CALB1 Calbindin in Homo sapiens

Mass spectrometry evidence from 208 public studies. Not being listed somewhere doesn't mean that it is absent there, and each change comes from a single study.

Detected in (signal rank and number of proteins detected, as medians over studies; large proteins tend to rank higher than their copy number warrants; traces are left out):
- Purkinje cells; #28 of 3400 (1 study)
- cerebellar cortex; #63 of 1500 (1 study)
- kidney; #200 of 2700 (10 studies, middle half 100 to 310)
- medulla oblongata; #220 of 2900 (1 study)
- kidney tubulointerstitium; #340 of 6800 (1 study)
- kidney cortex; #320 of 4600 (2 studies, 250 to 390)
- cerebellum; #340 of 3700 (5 studies, 200 to 830)
- retina; #470 of 4100 (2 studies, 300 to 650)
- kidney tubules; #550 of 5000 (1 study)
- germinal vesicle oocytes; #630 of 6000 (1 study)
- teratoma; #490 of 3400 (1 study)
- tubulointerstitium; #310 of 1300 (1 study)
- dentate gyrus; #690 of 4900 (1 study)
- occipital cortex; #630 of 3800 (1 study)
- glioma stem cells; #860 of 7000 (3 studies, 400 to 1600)
- urine; #400 of 1500 (9 studies, middle half 350 to 510)
- 2-cell embryo; #850 of 6100 (1 study)
- K562 cells; #870 of 5900 (19 studies, middle half 610 to 2000)
- iPSC-derived astrocytes (Homo sapiens with JC polyomavirus); #1000 of 7600 (1 study)
- prefrontal cortex; #880 of 5100 (2 studies, 700 to 1100)
- premotor cortex; #770 of 3700 (1 study)
- cerebral organoids; #1000 of 6800 (5 studies, 210 to 3700)
- kidney organoids; #830 of 4200 (1 study)
- substantia nigra; #730 of 3200 (4 studies, 540 to 840)
- parietal cortex; #810 of 3700 (1 study)
- cerebrospinal fluid; #460 of 1100 (10 studies, middle half 380 to 500)
- dorsolateral prefrontal cortex; #780 of 2800 (1 study)
- NCI-H1568 cells; #1300 of 7200 (1 study)
- pluripotent stem cell-derived neurons; #1000 of 4100 (1 study)
- iPSC-derived neurons; #1300 of 6900 (5 studies, 900 to 5300)
- iPSC-derived midbrain progenitor cells; #1300 of 6700 (1 study)
- adrenal gland; #950 of 3600 (1 study)
- iPSC-derived cardiomyocyte differentiation culture; #1100 of 4400 (1 study)
- pancreatic duct-like organoids; #1200 of 5200 (2 studies, 640 to 1700)
- D283 Med cells; #1600 of 9600 (1 study)
- ovary; #790 of 2300 (1 study)
- iPSC-derived dopaminergic neurons; #1600 of 8800 (1 study)
- iPSC-derived midbrain dopaminergic neurons; #1400 of 6800 (2 studies, 1300 to 1500)
- frontal cortex; #1000 of 3500 (6 studies, 620 to 1700)
- dental pulp; #500 of 870 (1 study)
- iPSC-derived cortical neurons; #1300 of 5500 (2 studies, 900 to 1700)
- telencephalic organoids; #1400 of 5900 (1 study)
- cortical organoids; #1300 of 4800 (3 studies, 920 to 2000)
- cerebral cortex; #1400 of 5500 (4 studies, 530 to 2600)
- brainstem; #1200 of 4000 (1 study)
- hESC-derived organoids; #1700 of 7200 (1 study)
- white matter; #1800 of 6900 (1 study)
- induced neurons; #1800 of 6200 (5 studies, 1600 to 2900)
- PeTa cells; #1400 of 3700 (1 study)
- midbrain organoids; #1100 of 2500 (1 study)
- pancreatic islets; #1700 of 5200 (2 studies, 1500 to 1800)
- blastocyst; #1800 of 5800 (1 study)
- tonsil; #1700 of 5000 (1 study)
- brain; #1600 of 4300 (4 studies, 1100 to 3100)
- stem cell-derived islets; #1700 of 4700 (1 study)
- induced pluripotent stem cells; #2300 of 7700 (16 studies, middle half 1600 to 3200)
- MEG-01 cells; #2200 of 7300 (2 studies, 250 to 4200)
- hippocampus; #1700 of 4100 (4 studies, 570 to 2800)
- meninges; #1300 of 2400 (1 study)
- hippocampal graft (Homo sapiens with Mus musculus); #2300 of 7600 (1 study)
- H9 embryonic stem cells; #1800 of 4600 (1 study)
- neurons; #2100 of 5800 (1 study)
- SW1990 cells; #2300 of 7000 (1 study)
- temporal cortex; #2000 of 4800 (2 studies, 1700 to 2200)
- pancreatic stellate cells; #1900 of 4200 (1 study)
- cholangiocytes; #2600 of 7500 (1 study)
- brain organoids (Homo sapiens with Oropouche virus); #2200 of 5200 (1 study)
- stem cell-derived cerebral organoids; #2300 of 5600 (1 study)
- GSC456 glioblastoma stem cells; #2700 of 7000 (1 study)
- craniopharyngioma; #2400 of 5300 (1 study)
- embryoid bodies; #3300 of 9500 (1 study)
- stem cell-derived cardiomyocyte aggregates; #2300 of 4000 (1 study)
- CA1 region of hippocampus; #2800 of 5300 (1 study)
- embryonic stem cells; #3200 of 7100 (4 studies, 1800 to 3500)
- hepatic progenitor cells; #2200 of 3400 (1 study)
- iPSC-derived astrocytes; #3200 of 6900 (2 studies, 2000 to 4500)
- middle temporal gyrus; #2200 of 3200 (1 study)
- double-positive cells; #3000 of 5800 (1 study)
- H460 cells; #3300 of 6500 (1 study)
- entorhinal cortex; #2800 of 4800 (1 study)
- WaGa cells (Homo sapiens with Merkel cell polyomavirus); #2600 of 4200 (1 study)
- iPS cells; #2900 of 4300 (3 studies, 2300 to 4200)
- naive pluripotent stem cells; #2900 of 4300 (1 study)
- lung; #4300 of 8800 (1 study)
- differentiated neural progenitor cells; #3500 of 5900 (1 study)
- LGG275 astrocytoma cells; #3300 of 5300 (1 study)
- pancreatic neuroendocrine neoplasm; #3900 of 7000 (1 study)
- SKOV3-IP1 cells; #3700 of 6300 (1 study)
- iPSC-derived neuronal cells; #4300 of 7600 (1 study)
- iPSC-derived cardiomyocytes; #4600 of 8600 (2 studies, 4000 to 5200)
- KBM-7 cells; #4400 of 7500 (1 study)
- iPSC-derived neural cells; #5500 of 8300 (1 study)
- lentoid bodies; #6100 of 8700 (1 study)
- Merkel cell carcinoma xenograft tumor (Homo sapiens with Mus musculus); #7400 of 11000 (1 study)

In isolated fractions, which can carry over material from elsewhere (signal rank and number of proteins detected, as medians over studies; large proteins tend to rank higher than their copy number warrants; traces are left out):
- retina, lysis buffer extract; #290 of 4400 (1 study)
- MEG-01 cells, secretome; #250 of 2300 (1 study)
- urine, extracellular vesicles; #170 of 960 (5 studies, 120 to 200)
- glomerulus, cellular fraction; #270 of 2300 (1 study)
- hippocampus, lysis buffer extract; #420 of 4300 (1 study)
- retina, RIPA buffer extract; #560 of 4600 (1 study)
- kidney tubulointerstitium, cellular fraction; #380 of 2000 (1 study)
- iPSC-derived astrocytes, extracellular vesicles; #710 of 3600 (1 study)
- white matter, extracellular vesicles; #900 of 3500 (1 study)
- hippocampus, RIPA buffer extract; #1000 of 4200 (1 study)
- spinal cord, synaptoneurosomes; #1200 of 5500 (1 study)

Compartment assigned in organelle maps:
- cytosol; iNeurons

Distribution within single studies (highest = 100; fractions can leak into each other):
- CAL-51 cells 100, HCC1143 cells 30, MCF7 cells 10, HCC1419 cells 10, down to T47D cells 8
- HCC1937 cells 100, SUM185PE cells 12, HCC1599 cells 12, BT-549 cells 12, down to MDA-MB-231 cells 11
- embryonic stem cells 100, embryoid bodies 29, foreskin fibroblasts 16
- SNU-182 cells 100, SNU-387 cells 17, PLC/PRF/5 cells 4
- K562 cells 100
- SW1990 cells 100

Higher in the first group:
- adrenocortical tumour vs normal adrenal tissue [adrenal gland tissue from children]: 2.8x (n=32)
- day 70 vs day 0 of differentiation [human cerebral organoids derived from stem cells]: 1.5x (n=4)
- day 120 vs day 0 of differentiation [human cerebral organoids derived from stem cells]: 1.8x (n=4)
- cortical organoids (IDMA medium) vs undifferentiated iPSCs [10-week cortical organoids differentiated from human induced pluripotent stem cells vs human induced pluripotent stem cells (UCLiOO017-A-1 line)]: 3.5x (n=3)
- 90 days of differentiation vs undifferentiated stem cells [human neocortex-derived neuroepithelial stem cell cultures]: 11x (n=3)
- 120 days of differentiation vs undifferentiated stem cells [human neocortex-derived neuroepithelial stem cell cultures]: 47x (n=2)
- cerebral amyloid angiopathy vs non-demented controls (Braak 0-3) [frontal cortex tissue homogenates from human donors]: 1.5x (n=5)
- YRDC knockdown vs control knockdown, both in high threonine medium [human GSC456 glioblastoma stem cells]: 2.1x (n=4)
- TM9SF2 knockdown vs non-targeting shRNA control [human H460 lung cancer cells]: 2.6x (n=3)
- HNF4A DNA-binding domain deletion vs wild type, at day 9 [hepatic progenitor cells (day 9 of differentiation) derived from human embryonic stem cells]: 2.3x (n=4)
- HNF4A SUMO consensus motif mutant (K365R, D367A) vs wild type, at day 9 [hepatic progenitor cells (day 9 of differentiation) derived from human embryonic stem cells]: 1.9x (n=4)
- day 1 vs day 0 of neuronal differentiation [H9 human embryonic stem cells differentiating into induced neurons by NGN2 induction]: 2x (n=2)
- 9 days of differentiation vs undifferentiated iPSCs [human iPSC-derived NGN2-induced glial-free excitatory neurons (igNeurons) differentiated from iPSCs]: 1.6x (n=3)
- day 15 vs day 9 of differentiation [human iPSC-derived NGN2-induced glial-free excitatory neurons (igNeurons) differentiated from iPSCs]: 1.6x (n=3)
- iPSC 201B7 vs parental dermal fibroblasts [human induced pluripotent stem cells 201B7 vs human dermal fibroblasts HDF1388 in culture]: quantified only in iPSC (n=3)
- day 14 of neuronal differentiation vs undifferentiated iPSCs [human KOLF2.1J iPSCs differentiated into neurons in culture]: 4.4x (n=5)
- day 21 of neuronal differentiation vs undifferentiated iPSCs [human KOLF2.1J iPSCs differentiated into neurons in culture]: 4.6x (n=5)
- day 28 of neuronal differentiation vs undifferentiated iPSCs [human KOLF2.1J iPSCs differentiated into neurons in culture]: 4x (n=5)
- day 4 of differentiation vs day 0 iPSCs [human Ff-I01 iPSCs differentiated into hepatocyte-like cells in 2D culture]: 2.5x (n=2)
- erdafitinib-resistant vs parental [human JMSU1 bladder cancer cells]: quantified only in resistant (n=3)
- RUNX1 depletion vs control [RNA-crosslinked protein interphase (OOPS) from human KU812 cells]: 2.8x (n=3)
- large cell neuroendocrine carcinoma vs adenocarcinoma [early-stage non-small cell lung cancer tumours]: 1.6x (n=10)
- day 3 vs day 0 of neuronal induction, 2D culture [human ReNcell neural stem cells differentiated into neurons]: 2.8x (n=2)
- day 8 vs day 0 of neuronal induction, 2D culture [human ReNcell neural stem cells differentiated into neurons]: 13x (n=2)
- day 18 vs day 0 of neuronal induction, 2D culture [human ReNcell neural stem cells differentiated into neurons]: 11x (n=2)
- day 3 vs day 0 of neuronal induction, 3D culture [human ReNcell neural stem cells differentiated into neurons]: 6.3x (n=2); this study has 2 more such comparisons
- differentiated vs undifferentiated, wild type [human SH-SY5Y neuroblastoma cells]: quantified only in Diff WT (n=3)
- hypoxia vs normoxia, both at pH 7.4 [human SW1222 colorectal cancer cells]: 3.5x (n=3)
- hypoxia vs normoxia, both at pH 6.4 [human SW1222 colorectal cancer cells]: 3.1x (n=3)
- acidic pH 6.4 vs pH 7.4, both in hypoxia [human SW1222 colorectal cancer cells]: 1.6x (n=3)
- day 120 vs day 90 [intact dorsal forebrain-enriched telencephalic organoids grown from human H9 embryonic stem cells]: 1.3x (n=3)
- TA shRNA knockdown vs no knockdown, both with doxycycline for 9 days [human WaGa Merkel cell carcinoma cells]: 1.6x (n=3)

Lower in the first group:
- doxycycline-induced EWSR1-FLI1 knockdown vs untreated [human CHLA-10 Ewing sarcoma cells with doxycycline-inducible EWSR1-FLI1 shRNA]: 2x (n=3)
- cortical organoids (BrainPhys medium) vs undifferentiated iPSCs [10-week cortical organoids differentiated from human induced pluripotent stem cells vs human induced pluripotent stem cells (UCLiOO017-A-1 line)]: 4x (n=3)
- 14 days of differentiation (PBS) vs undifferentiated [human neural stem cells differentiated in culture for 14 days vs human neural stem cells in culture]: 1.6x (n=3)
- embryoid bodies vs iPSCs [embryoid bodies differentiated from human hi12 iPSCs vs human hi12 induced pluripotent stem cells]: 3.2x (n=3)
- embryoid body differentiation vs undifferentiated stem cells [embryoid bodies differentiated from human H9 embryonic stem cells vs human H9 embryonic stem cells]: 3.5x (n=3)
- embryoid body differentiation vs undifferentiated stem cells [embryoid bodies differentiated from human HS980 embryonic stem cells vs human HS980 embryonic stem cells]: 2.7x (n=3)
- induced hepatocytes vs iPSCs, both control [induced hepatocytes differentiated from human iPSCs in culture vs human induced pluripotent stem cells]: quantified only in iPSC control (n=5)
- day 4 vs day 0 of neuronal differentiation [H9 human embryonic stem cells differentiating into induced neurons by NGN2 induction]: 2.2x (n=2)
- day 6 vs day 0 of neuronal differentiation [H9 human embryonic stem cells differentiating into induced neurons by NGN2 induction]: 2.8x (n=2)
- day 8 vs day 0 of neuronal differentiation [H9 human embryonic stem cells differentiating into induced neurons by NGN2 induction]: 2.5x (n=2)
- day 10 vs day 0 of neuronal differentiation [H9 human embryonic stem cells differentiating into induced neurons by NGN2 induction]: 2.3x (n=2)
- day 12 vs day 0 of neuronal differentiation [H9 human embryonic stem cells differentiating into induced neurons by NGN2 induction]: 2.3x (n=2)
- day 7 of neuronal induction vs undifferentiated iPSCs [human iPSC-derived cells carrying doxycycline-inducible NGN2, cultured feeder-free]: 1.7x (n=3)
- day 14 of neuronal induction vs undifferentiated iPSCs [human iPSC-derived cells carrying doxycycline-inducible NGN2, cultured feeder-free]: 2.3x (n=3)
- day 60 vs day 5 of maturation, wild type [human iPSC-derived cardiomyocytes]: quantified only in WT day 5 (n=3)
- iPSC-derived endothelial cells (day 21) vs undifferentiated iPSCs [human iPSC-derived endothelial cells vs human induced pluripotent stem cells]: quantified only in iPSC (n=3)
- day 17 of differentiation vs day 0 [human induced pluripotent stem cells differentiated into keratinocytes in culture]: 8.4x (n=5)
- day 7 of neuronal differentiation vs undifferentiated iPSCs [human KOLF2.1J iPSCs differentiated into neurons in culture]: 2.1x (n=5)
- day 3 vs day 0 of doxycycline-induced NGN3 differentiation [human NGN3-inducible iPSC-derived neurons (NGN3m line) differentiated in culture]: 2x (n=3)
- day 5 vs day 0 of doxycycline-induced NGN3 differentiation [human NGN3-inducible iPSC-derived neurons (NGN3m line) differentiated in culture]: 8.2x (n=3)
- day 5 vs day 3 of doxycycline-induced NGN3 differentiation [human NGN3-inducible iPSC-derived neurons (NGN3m line) differentiated in culture]: 4.2x (n=3)
- HSV-1 (MOI 1, 5 days) vs mock infection [human iPSC-derived (KOLF2.1J) neurons differentiated for 21 days]: 2.2x (n=3)
- day 9 of differentiation vs day 0 iPSCs [human Ff-I01 iPSCs differentiated into hepatocyte-like cells in 2D culture]: 2.2x (n=3)
- day 11 of differentiation vs day 0 iPSCs [human Ff-I01 iPSCs differentiated into hepatocyte-like cells in 2D culture]: 3.5x (n=3)
- day 13 of differentiation vs day 0 iPSCs [human Ff-I01 iPSCs differentiated into hepatocyte-like cells in 2D culture]: 5.5x (n=3)
- day 21 of differentiation vs day 0 iPSCs [human Ff-I01 iPSCs differentiated into hepatocyte-like cells in 2D culture]: 12x (n=3)
- LIN28A shRNA knockdown vs scrambled shRNA [human imatinib-resistant ImR K562 cells transduced with shRNA]: 2.2x (n=3)
- chromophobe renal cell carcinoma tumour vs adjacent healthy kidney tissue [adjacent non-tumour kidney tissue from patients with chromophobe renal cell carcinoma]: quantified only in healthy kidney (n=10)
- T-cell-mediated rejection vs stable graft function control [formalin-fixed paraffin-embedded kidney transplant biopsies from patients]: 7.2x (n=5, technical repeats)
- polyomavirus BK nephropathy vs stable graft function control [formalin-fixed paraffin-embedded kidney transplant biopsies from patients]: 17x (n=5, technical repeats)
- diabetic kidney disease vs non-diseased kidney [formalin-fixed paraffin-embedded kidney explant tissue from humans]: 3.2x (n=5)
- day 34 vs day 22 of differentiation [kidney organoids differentiated from human induced pluripotent stem cells]: 7.3x (n=3)
- wild-type FLI1 overexpression vs empty vector [human MEG-01 megakaryoblastic cells]: 2.4x (n=4)
- day 120 vs day 40 in hSYN1::dTomato+ neurons [hSYN1::dTomato-positive cells FACS-sorted from telencephalic organoids grown from human H9 dual reporter stem cells]: 2.2x (n=3)
- 5 uM brequinar (24 h) vs DMSO [human PaTu-8902 pancreatic cancer cells]: 1.8x (n=3)
- 500 nM brequinar (7 days) vs DMSO [human PaTu-8902 pancreatic cancer cells]: 3.3x (n=3)
- 5 uM brequinar (7 days) vs DMSO [human PaTu-8902 pancreatic cancer cells]: 1.5x (n=3)
- compound T (48 h) vs DMSO [human PC3 cells]: 2.9x (n=3)
- fragile X syndrome vs control [neurons differentiated from human pluripotent stem cells]: 1.9x (n=4)
- 500 nM decitabine vs untreated [human SKOV3-IP1 ovarian cancer cells]: 2x (n=3)
- 4 days vs 0 min of differentiation [human pluripotent stem cells differentiating into cerebral organoids]: 1.8x (n=4)
- 8 days vs 0 min of differentiation [human pluripotent stem cells differentiating into cerebral organoids]: 2x (n=4)
- day 60 vs day 40 [intact dorsal forebrain-enriched telencephalic organoids grown from human H9 embryonic stem cells]: 3x (n=3)
- 2% DMSO vs N2B27 medium without DMSO [human naive pluripotent stem cells differentiated in 2D culture toward trophectoderm]: 1.9x
- CKD stage 5 vs healthy controls [urine of adult people]: 7.8x (n=6)
- CKD stage 5 vs CKD stage 1 [urine of adult people]: 6.8x (n=9)

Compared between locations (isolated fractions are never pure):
- extracellular vesicles vs input CSF [Homo sapiens cerebrospinal fluid]: 8.3x lower (n=2, technical repeats)
- foreskin fibroblasts vs H9 embryonic stem cells [Homo sapiens]: 6.4x lower (n=3)
- hiPS cells vs HEK293 cells, both carrying inducible KRAB-dCas9 [Homo sapiens]: 150x higher (n=3)
- hSYN1::dTomato+ neurons vs SOX2::EGFP+ progenitors at day 90 [Homo sapiens]: 2.1x lower (n=3)
- islets vs exocrine tissue, non-pregnant [Homo sapiens]: 5.2x higher (n=6)